# Arabidopsis thaliana MDAR2 (Monodehydroascorbate reductase 2)

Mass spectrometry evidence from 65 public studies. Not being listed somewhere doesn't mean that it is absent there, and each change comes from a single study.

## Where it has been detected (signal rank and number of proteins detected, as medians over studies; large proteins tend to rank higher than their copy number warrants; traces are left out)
leaf epidermis | no. 58 of 3700 (1 study)
leaf epidermis (Arabidopsis thaliana with Fusarium graminearum) | no. 65 of 3600 (1 study)
root | no. 180 of 4800 (7 studies, 65 to 730)
seedling | no. 380 of 3800 (19 studies, middle half 300 to 580)
cell suspension culture | no. 450 of 4800 (1 study)
seedling (Arabidopsis thaliana with Actinacidiphila bryophytorum) | no. 340 of 2400 (1 study)
seedling (Arabidopsis thaliana with Actinacidiphila cocklensis) | no. 340 of 2400 (1 study)
whole plant | no. 510 of 4600 (5 studies, 240 to 4800)
cultured cells | no. 660 of 3500 (3 studies, 400 to 900)
shoot | no. 800 of 4100 (6 studies, 280 to 1100)
leaf | no. 660 of 2500 (15 studies, middle half 470 to 890)
rosette | no. 920 of 3800 (3 studies, 690 to 1500)
mature pollen | no. 1300 of 3700 (1 study)
seed | no. 2300 of 7800 (1 study)
dry seed | no. 1900 of 2800 (1 study)

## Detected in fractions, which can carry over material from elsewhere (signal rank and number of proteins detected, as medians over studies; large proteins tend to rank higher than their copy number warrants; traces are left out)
hypocotyl, cytosol | no. 78 of 2900 (1 study)
cotyledon, soluble fraction | no. 190 of 1800 (1 study)
cell suspension culture, soluble fraction | no. 430 of 6000 (1 study)
leaf apoplast, apoplastic fluid (Arabidopsis thaliana with Albugo laibachii) | no. 320 of 2000 (1 study)
leaf, apoplastic fluid | no. 350 of 1300 (1 study)
leaf, membranes | no. 640 of 2600 (1 study)
leaf apoplast, apoplastic fluid | no. 540 of 1800 (1 study)
root, plasma membrane | no. 1200 of 4800 (1 study)
seed, polysomes | no. 1300 of 5300 (1 study)

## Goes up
leaves of 28-day-old Arabidopsis thaliana plants; pNHP1 line vs wild type: 1.8× (n=3)
leaves of 28-day-old Arabidopsis thaliana plants; pNHP2 line vs wild type: 1.9× (n=3)
seeds of Arabidopsis thaliana Col-0; 72 h vs 48 h after imbibition: 2.1× (n=3)
shoots of 14-day-old Arabidopsis thaliana seedlings grown on MS Gelzan plates; proUBQ10::sfGFP-MfnG (OMY-producing) vs wild type: 1.7× (n=3)
Arabidopsis thaliana Col-0 plants; nitrogen starvation vs control with nitrogen: 2.2× (n=4)
Arabidopsis thaliana plants; nitrogen starvation vs control with nitrogen, in atg5 knockout: 2.1× (n=4)
Arabidopsis thaliana plants; nitrogen starvation vs control with nitrogen, in atg7 knockout: 2.4× (n=4)
Arabidopsis thaliana plants; nitrogen starvation vs control with nitrogen, in atg8 nine-gene mutant: 2× (n=4)

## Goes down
seeds of Arabidopsis thaliana accession Cvi-0 vs seeds of Arabidopsis thaliana accession Col-0; Cvi-0 vs Col-0, imbibed seeds, monosomal fraction: 2.9× (n=3)
seeds of Arabidopsis thaliana accession Cvi-0 vs seeds of Arabidopsis thaliana accession Col-0; Cvi-0 vs Col-0, imbibed seeds, polysomal fraction: 2.4× (n=3)